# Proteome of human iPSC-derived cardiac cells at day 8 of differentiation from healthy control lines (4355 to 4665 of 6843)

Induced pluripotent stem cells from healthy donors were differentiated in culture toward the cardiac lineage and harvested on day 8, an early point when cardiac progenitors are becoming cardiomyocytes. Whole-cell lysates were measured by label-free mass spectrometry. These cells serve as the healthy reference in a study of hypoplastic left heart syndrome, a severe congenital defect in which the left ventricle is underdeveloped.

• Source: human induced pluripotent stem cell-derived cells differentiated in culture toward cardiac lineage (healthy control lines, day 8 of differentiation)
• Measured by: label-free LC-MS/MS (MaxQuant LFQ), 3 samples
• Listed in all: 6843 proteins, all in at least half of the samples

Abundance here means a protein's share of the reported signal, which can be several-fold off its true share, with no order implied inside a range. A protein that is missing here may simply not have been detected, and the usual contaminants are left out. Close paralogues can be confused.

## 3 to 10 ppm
gene	protein id	description
ACAD11	Q709F0	Acyl-CoA dehydrogenase family member 11
ACAP2	Q15057	Arf-GAP with coiled-coil, ANK repeat and PH domain-containing protein 2
ACBD6	Q9BR61	Acyl-CoA-binding domain-containing protein 6
ACSS2	Q9NR19	Acetyl-coenzyme A synthetase, cytoplasmic
ACTR8	Q9H981	Actin-related protein 8
ADA	P00813	Adenosine deaminase
ADAMTS12	P58397	A disintegrin and metalloproteinase with thrombospondin motifs 12
AFAP1	Q8N556	Actin filament-associated protein 1
AK6	Q9Y3D8	Adenylate kinase isoenzyme 6
ALMS1	Q8TCU4	Centrosome-associated protein ALMS1
AP4E1	Q9UPM8	AP-4 complex subunit epsilon-1
APOOL	Q6UXV4	MICOS complex subunit MIC27
ARIH2	O95376	E3 ubiquitin-protein ligase ARIH2
ARL6IP6	Q8N6S5	ADP-ribosylation factor-like protein 6-interacting protein 6
ARPP19	P56211	cAMP-regulated phosphoprotein 19
ARSK	Q6UWY0	Arylsulfatase K
ATAD3B	Q5T9A4	ATPase family AAA domain-containing protein 3B
ATF7IP	Q6VMQ6	Activating transcription factor 7-interacting protein 1
ATG5	Q9H1Y0	Autophagy protein 5
ATR	Q13535	Serine/threonine-protein kinase ATR
ATRIP	Q8WXE1	ATR-interacting protein
B3GALT6	Q96L58	Beta-1,3-galactosyltransferase 6
BLTP3A	Q6BDS2	Bridge-like lipid transfer protein family member 3A
BOD1	Q96IK1	Biorientation of chromosomes in cell division protein 1
CA3	P07451	Carbonic anhydrase 3
CAMK2G	Q13555	Calcium/calmodulin-dependent protein kinase type II subunit gamma
CAST	P20810	Calpastatin
CBLL1	Q75N03	E3 ubiquitin-protein ligase Hakai
CBR4	Q8N4T8	3-oxoacyl-[acyl-carrier-protein] reductase
CCDC50	Q8IVM0	Coiled-coil domain-containing protein 50
CCDC59	Q9P031	Thyroid transcription factor 1-associated protein 26
CCDC71	Q8IV32	Coiled-coil domain-containing protein 71
CCNK	O75909	Cyclin-K
CCZ1/CCZ1B	P86791	Vacuolar fusion protein CCZ1 homolog
CDK7	P50613	Cyclin-dependent kinase 7
CEP290	O15078	Centrosomal protein of 290 kDa
CEP57	Q86XR8	Centrosomal protein of 57 kDa
CFAP58	Q5T655	Cilia- and flagella-associated protein 58
CHMP2B	Q9UQN3	Charged multivesicular body protein 2b
CLCC1	Q96S66	Chloride channel CLIC-like protein 1
CLCN3	P51790	H(+)/Cl(-) exchange transporter 3
CLCN5	P51795	H(+)/Cl(-) exchange transporter 5
CNOT7	Q9UIV1	CCR4-NOT transcription complex subunit 7
COMMD4	Q9H0A8	COMM domain-containing protein 4
COMMD6	Q7Z4G1	COMM domain-containing protein 6
COP1	Q8NHY2	E3 ubiquitin-protein ligase COP1
COPS7A	Q9UBW8	COP9 signalosome complex subunit 7a
COQ6	Q9Y2Z9	Ubiquinone biosynthesis monooxygenase COQ6, mitochondrial
COQ7	Q99807	NADPH-dependent 3-demethoxyubiquinone 3-hydroxylase, mitochondrial
CORO2A	Q92828	Coronin-2A
CWC15	Q9P013	Spliceosome-associated protein CWC15 homolog
DAAM1	Q9Y4D1	Disheveled-associated activator of morphogenesis 1
DAB2IP	Q5VWQ8	Disabled homolog 2-interacting protein
DAP	P51397	Death-associated protein 1
DCLK1	O15075	Serine/threonine-protein kinase DCLK1
DCN	P07585	Decorin
DCTN6	O00399	Dynactin subunit 6
DDX19B	Q9UMR2	ATP-dependent RNA helicase DDX19B
DHX40	Q8IX18	Probable ATP-dependent RNA helicase DHX40
DNAJB2	P25686	DnaJ homolog subfamily B member 2
DNAJC1	Q96KC8	DnaJ homolog subfamily C member 1
DNAJC16	Q9Y2G8	DnaJ homolog subfamily C member 16
DNASE2	O00115	Deoxyribonuclease-2-alpha
DNMBP	Q6XZF7	Dynamin-binding protein
DNTTIP1	Q9H147	Deoxynucleotidyltransferase terminal-interacting protein 1
DPAGT1	Q9H3H5	UDP-N-acetylglucosamine--dolichyl-phosphate N-acetylglucosaminephosphotransferase
DPF3	Q92784	Zinc finger protein DPF3
DPY19L1	Q2PZI1	Protein C-mannosyl-transferase DPY19L1
DSCC1	Q9BVC3	Sister chromatid cohesion protein DCC1
DVL3	Q92997	Segment polarity protein dishevelled homolog DVL-3
EDNRA	P25101	Endothelin-1 receptor
ELMO1	Q92556	Engulfment and cell motility protein 1
EMC10	Q5UCC4	ER membrane protein complex subunit 10
ENPEP	Q07075	Glutamyl aminopeptidase
EPHB3	P54753	Ephrin type-B receptor 3
EPHX2	P34913	Bifunctional epoxide hydrolase 2
ERC2	O15083	ERC protein 2
ERCC1	P07992	DNA excision repair protein ERCC-1
ETV6	P41212	Transcription factor ETV6
EYA3	Q99504	Protein phosphatase EYA3
EZH2	Q15910	Histone-lysine N-methyltransferase EZH2
FAAP100	Q0VG06	Fanconi anemia core complex-associated protein 100
FBLN2	P98095	Fibulin-2
FBXL18	Q96ME1	F-box/LRR-repeat protein 18
FBXO7	Q9Y3I1	F-box only protein 7
FUCA2	Q9BTY2	Plasma alpha-L-fucosidase
FUT11	Q495W5	GDP-fucose protein O-fucosyltransferase 4
GAMT	Q14353	Guanidinoacetate N-methyltransferase
GAS8	O95995	Dynein regulatory complex subunit 4
GATD1	Q8NB37	Glutamine amidotransferase-like class 1 domain-containing protein 1
GCLM	P48507	Glutamate--cysteine ligase regulatory subunit
GGA1	Q9UJY5	ADP-ribosylation factor-binding protein GGA1
GLA	P06280	Alpha-galactosidase A
GLUL	P15104	Glutamine synthetase
GNPAT	O15228	Dihydroxyacetone phosphate acyltransferase
GOLGA7	Q7Z5G4	Golgin subfamily A member 7
GPATCH8	Q9UKJ3	G patch domain-containing protein 8
GPR89A/GPR89B	B7ZAQ6	Golgi pH regulator A
GSKIP	Q9P0R6	GSK3B-interacting protein
GTPBP3	Q969Y2	5-taurinomethyluridine-[tRNA] synthase subunit GTPB3, mitochondrial
GUF1	Q8N442	Translation factor GUF1, mitochondrial
HGH1	Q9BTY7	Protein HGH1 homolog
HLCS	P50747	Biotin--protein ligase
HLTF	Q14527	Helicase-like transcription factor
HMG20B	Q9P0W2	SWI/SNF-related matrix-associated actin-dependent regulator of chromatin subfamily E member 1-related
HOMER1	Q86YM7	Homer protein homolog 1
HSF1	Q00613	Heat shock factor protein 1
IFT80/TRIM59	Q9P2H3	Intraflagellar transport protein 80 homolog
IKBKB	O14920	Inhibitor of nuclear factor kappa-B kinase subunit beta
IMPDH1	P20839	Inosine-5'-monophosphate dehydrogenase 1
INCENP	Q9NQS7	Inner centromere protein
INSR	P06213	Insulin receptor
INTS12	Q96CB8	Integrator complex subunit 12
IQGAP3	Q86VI3	Ras GTPase-activating-like protein IQGAP3
JARID2	Q92833	Protein Jumonji
JCAD	Q9P266	Junctional cadherin 5-associated protein
JMJD6	Q6NYC1	Bifunctional arginine demethylase and lysyl-hydroxylase JMJD6
KDM3A	Q9Y4C1	Lysine-specific demethylase 3A
KDM5C	P41229	Lysine-specific demethylase 5C
KIF1B	O60333	Kinesin-like protein KIF1B
KIF3A	Q9Y496	Kinesin-like protein KIF3A
KRI1	Q8N9T8	Protein KRI1 homolog
L1CAM	P32004	Neural cell adhesion molecule L1
LACTB2	Q53H82	Endoribonuclease LACTB2
LGR4	Q9BXB1	Leucine-rich repeat-containing G-protein coupled receptor 4
LIN7A	O14910	Protein lin-7 homolog A
LLPH	Q9BRT6	Protein LLP homolog
LPL	P06858	Lipoprotein lipase
LRCH4	O75427	Leucine-rich repeat and calponin homology domain-containing protein 4
LRRC49	Q8IUZ0	Leucine-rich repeat-containing protein 49
LRRC8A	Q8IWT6	Volume-regulated anion channel subunit LRRC8A
LRRFIP2	Q9Y608	Leucine-rich repeat flightless-interacting protein 2
LZIC	Q8WZA0	Protein LZIC
MAD2L2	Q9UI95	Mitotic spindle assembly checkpoint protein MAD2B
MAGI1	Q96QZ7	Membrane-associated guanylate kinase, WW and PDZ domain-containing protein 1
MALSU1	Q96EH3	Mitochondrial assembly of ribosomal large subunit protein 1
MAP2K3	P46734	Dual specificity mitogen-activated protein kinase kinase 3
MAP3K7	O43318	Mitogen-activated protein kinase kinase kinase 7
MASP1	P48740	Mannan-binding lectin serine protease 1
MCRIP1	C9JLW8	Mapk-regulated corepressor-interacting protein 1
MED11	Q9P086	Mediator of RNA polymerase II transcription subunit 11
MED22	Q15528	Mediator of RNA polymerase II transcription subunit 22
MED25	Q71SY5	Mediator of RNA polymerase II transcription subunit 25
MED30	Q96HR3	Mediator of RNA polymerase II transcription subunit 30
MEF2C	Q06413	Myocyte-specific enhancer factor 2C
MEMO1	Q9Y316	Protein MEMO1
METTL2B	Q6P1Q9	tRNA N(3)-cytidine methyltransferase METTL2B
MICU1	Q9BPX6	Calcium uptake protein 1, mitochondrial
MLLT10	P55197	Protein AF-10
MLST8	Q9BVC4	Target of rapamycin complex subunit LST8
MOB2	Q70IA6	MOB kinase activator 2
MOCS3	O95396	Adenylyltransferase and sulfurtransferase MOCS3
MPHOSPH8	Q99549	M-phase phosphoprotein 8
MPP7	Q5T2T1	MAGUK p55 subfamily member 7
MRPL20	Q9BYC9	Large ribosomal subunit protein bL20m
MRPL33	O75394	Large ribosomal subunit protein bL33m
MTIF3	Q9H2K0	Translation initiation factor IF-3, mitochondrial
MXRA8	Q9BRK3	Matrix remodeling-associated protein 8
MYO1E	Q12965	Unconventional myosin-Ie
MYO5A	Q9Y4I1	Unconventional myosin-Va
NAGLU	P54802	Alpha-N-acetylglucosaminidase
NCAPG2	Q86XI2	Condensin-2 complex subunit G2
NCKIPSD	Q9NZQ3	NCK-interacting protein with SH3 domain
NDUFC1	O43677	NADH dehydrogenase [ubiquinone] 1 subunit C1, mitochondrial
NEMP1	O14524	Nuclear envelope integral membrane protein 1
NGLY1	Q96IV0	Peptide-N(4)-(N-acetyl-beta-glucosaminyl)asparagine amidase
NKAP	Q8N5F7	NF-kappa-B-activating protein
NME6	O75414	Nucleoside diphosphate kinase 6
NOL8	Q76FK4	Nucleolar protein 8
NR2F6	P10588	Nuclear receptor subfamily 2 group F member 6
NR6A1	Q15406	Nuclear receptor subfamily 6 group A member 1
NSD3	Q9BZ95	Histone-lysine N-methyltransferase NSD3
NSMCE1	Q8WV22	Non-structural maintenance of chromosomes element 1 homolog
NSMCE4A	Q9NXX6	Non-structural maintenance of chromosomes element 4 homolog A
NTHL1	P78549	Endonuclease III-like protein 1
NUB1	Q9Y5A7	NEDD8 ultimate buster 1
NUBPL	Q8TB37	Iron-sulfur cluster transfer protein NUBPL
NUF2	Q9BZD4	Kinetochore protein Nuf2
NUMB	P49757	Protein numb homolog
NUMBL	Q9Y6R0	Numb-like protein
NXT1/NXT2	Q9UKK6	NTF2-related export protein 1
ORMDL2	Q53FV1	ORM1-like protein 2
ORMDL3	Q8N138	ORM1-like protein 3
PARP2	Q9UGN5	Poly [ADP-ribose] polymerase 2
PASK	Q96RG2	PAS domain-containing serine/threonine-protein kinase
PCBD1	P61457	Pterin-4-alpha-carbinolamine dehydratase
PDPK1/PDPK2P	O15530	3-phosphoinositide-dependent protein kinase 1
PHACTR4	Q8IZ21	Phosphatase and actin regulator 4
PHF10	Q8WUB8	PHD finger protein 10
PHRF1	Q9P1Y6	PHD and RING finger domain-containing protein 1
PISD	Q9UG56	Phosphatidylserine decarboxylase proenzyme, mitochondrial
PKN1	Q16512	Serine/threonine-protein kinase N1
PKP4	Q99569	Plakophilin-4
PLGRKT	Q9HBL7	Plasminogen receptor (KT)
PLK1	P53350	Serine/threonine-protein kinase PLK1
PMF1	Q6P1K2	Polyamine-modulated factor 1
PNPLA4	P41247	Patatin-like phospholipase domain-containing protein 4
POGK	Q9P215	Pogo transposable element with KRAB domain
POLA2	Q14181	DNA polymerase alpha subunit B
POLR1F	Q3B726	DNA-directed RNA polymerase I subunit RPA43
POLR1G	O15446	DNA-directed RNA polymerase I subunit RPA34
POLR2I	P36954	DNA-directed RNA polymerase II subunit RPB9
POLR3E	Q9NVU0	DNA-directed RNA polymerase III subunit RPC5
POM121	Q96HA1	Nuclear envelope pore membrane protein POM 121
POP4	O95707	Ribonuclease P protein subunit p29
PPP6R1	Q9UPN7	Serine/threonine-protein phosphatase 6 regulatory subunit 1
PRC1	O43663	Protein regulator of cytokinesis 1
PSEN1	P49768	Presenilin-1
PTDSS1	P48651	Phosphatidylserine synthase 1
PTGR2	Q8N8N7	Prostaglandin reductase 2
PTPN6	P29350	Tyrosine-protein phosphatase non-receptor type 6
PTPN9	P43378	Tyrosine-protein phosphatase non-receptor type 9
PTPRA	P18433	Receptor-type tyrosine-protein phosphatase alpha
QPCTL	Q9NXS2	Glutaminyl-peptide cyclotransferase-like protein
RAP2A	P10114	Ras-related protein Rap-2a
RBBP9	O75884	Serine hydrolase RBBP9
RBM33	Q96EV2	RNA-binding protein 33
RELA	Q04206	Transcription factor p65
RFX1	P22670	MHC class II regulatory factor RFX1
RHOBTB3	O94955	Rho-related BTB domain-containing protein 3
RMND1	Q9NWS8	Required for meiotic nuclear division protein 1 homolog
RNF126	Q9BV68	E3 ubiquitin-protein ligase RNF126
RPP40	O75818	Ribonuclease P protein subunit p40
RRM2B	Q7LG56	Ribonucleoside-diphosphate reductase subunit M2 B
RTF2	Q9BY42	Replication termination factor 2
RTKN	Q9BST9	Rhotekin
RTL8C/RTL8B	A6ZKI3	Retrotransposon Gag-like protein 8C
RTN4IP1	Q8WWV3	NAD(P)H oxidoreductase RTN4IP1, mitochondrial
SAMD4B	Q5PRF9	Protein Smaug homolog 2
SAP30	O75446	Histone deacetylase complex subunit SAP30
SARAF	Q96BY9	Store-operated calcium entry-associated regulatory factor
SCAI	Q8N9R8	Protein SCAI
SCRN2	Q96FV2	Secernin-2
SELENOF	O60613	Selenoprotein F
SEMA4C	Q9C0C4	Semaphorin-4C
SERINC1	Q9NRX5	Serine incorporator 1
SETD1A	O15047	Histone-lysine N-methyltransferase SETD1A
SETMAR	Q53H47	Histone-lysine N-methyltransferase SETMAR
SHOC2	Q9UQ13	Leucine-rich repeat protein SHOC-2
SHROOM2	Q13796	Protein Shroom2
SLAIN2	Q9P270	SLAIN motif-containing protein 2
SLBP	Q14493	Histone RNA hairpin-binding protein
SLC11A2	P49281	Natural resistance-associated macrophage protein 2
SLC35B2	Q8TB61	Adenosine 3'-phospho 5'-phosphosulfate transporter 1
SLC38A9	Q8NBW4	Neutral amino acid transporter 9
SLU7	O95391	Pre-mRNA-splicing factor SLU7
SMIM20	Q8N5G0	Small integral membrane protein 20
SNAPIN	O95295	SNARE-associated protein Snapin
SNX15	Q9NRS6	Sorting nexin-15
SPAST	Q9UBP0	Spastin
SPC25	Q9HBM1	Kinetochore protein Spc25
SPIN1	Q9Y657	Spindlin-1
SQSTM1	Q13501	Sequestosome-1
STARD3NL	O95772	STARD3 N-terminal-like protein
STAT6	P42226	Signal transducer and activator of transcription 6
STK38	Q15208	Serine/threonine-protein kinase 38
STX17	P56962	Syntaxin-17
SV2A	Q7L0J3	Synaptic vesicle glycoprotein 2A
SZRD1	Q7Z422	SUZ RNA-binding domain-containing
TACC2	O95359	Transforming acidic coiled-coil-containing protein 2
TAF12	Q16514	Transcription initiation factor TFIID subunit 12
TAF5	Q15542	Transcription initiation factor TFIID subunit 5
TCF20	Q9UGU0	Transcription factor 20
TDG	Q13569	G/T mismatch-specific thymine DNA glycosylase
TDRD3	Q9H7E2	Tudor domain-containing protein 3
TGFB1I1	O43294	Transforming growth factor beta-1-induced transcript 1 protein
TGFBR1	P36897	TGF-beta receptor type-1
TIGAR	Q9NQ88	Fructose-2,6-bisphosphatase TIGAR
TMEM184C	Q9NVA4	Transmembrane protein 184C
TMUB1	Q9BVT8	Transmembrane and ubiquitin-like domain-containing protein 1
TNFAIP8	O95379	Tumor necrosis factor alpha-induced protein 8
TNS3	Q68CZ2	Tensin-3
TOLLIP	Q9H0E2	Toll-interacting protein
TOP3B	O95985	DNA topoisomerase 3-beta-1
TRAPPC11	Q7Z392	Trafficking protein particle complex subunit 11
TRIM2	Q9C040	Tripartite motif-containing protein 2
TRMT2A	Q8IZ69	tRNA (uracil-5-)-methyltransferase homolog A
TRMT61A	Q96FX7	tRNA (adenine(58)-N(1))-methyltransferase catalytic subunit TRMT61A
TRNAU1AP	Q9NX07	tRNA selenocysteine 1-associated protein 1
TTC28	Q96AY4	Tetratricopeptide repeat protein 28
TTC38	Q5R3I4	Tetratricopeptide repeat protein 38
UBAP2	Q5T6F2	Ubiquitin-associated protein 2
UBE2L6	O14933	Ubiquitin/ISG15-conjugating enzyme E2 L6
UBR7	Q8N806	Putative E3 ubiquitin-protein ligase UBR7
USP36	Q9P275	Ubiquitin carboxyl-terminal hydrolase 36
UTP25	Q68CQ4	U3 small nucleolar RNA-associated protein 25 homolog
UXS1	Q8NBZ7	UDP-glucuronic acid decarboxylase 1
VMA12	Q8N511	Vacuolar ATPase assembly protein VMA12
VPS13C	Q709C8	Intermembrane lipid transfer protein VPS13C
VPS52	Q8N1B4	Vacuolar protein sorting-associated protein 52 homolog
WARS2	Q9UGM6	Tryptophan--tRNA ligase, mitochondrial
WASH3P/WASH2P/WASHC1/…	C4AMC7	Putative WAS protein family homolog 3
WASHC4	Q2M389	WASH complex subunit 4
WDR35	Q9P2L0	WD repeat-containing protein 35
WDR48	Q8TAF3	WD repeat-containing protein 48
WDR76	Q9H967	WD repeat-containing protein 76
WDR81	Q562E7	WD repeat-containing protein 81
WEE1	P30291	Wee1-like protein kinase
WNT5B	Q9H1J7	Protein Wnt-5b
XRCC4	Q13426	DNA repair protein XRCC4
YIPF1	Q9Y548	Protein YIPF1
ZC3H13	Q5T200	Zinc finger CCCH domain-containing protein 13
ZFPL1	O95159	Zinc finger protein-like 1
ZGPAT	Q8N5A5	Zinc finger CCCH-type with G patch domain-containing protein
ZIC2	O95409	Zinc finger protein ZIC 2
ZNF121	P58317	Zinc finger protein 121
ZNF292	O60281	Zinc finger protein 292
ZNF318	Q5VUA4	Zinc finger protein 318
ZNF579	Q8NAF0	Zinc finger protein 579
ZNF622	Q969S3	Cytoplasmic 60S subunit biogenesis factor ZNF622
ZNF768	Q9H5H4	Zinc finger protein 768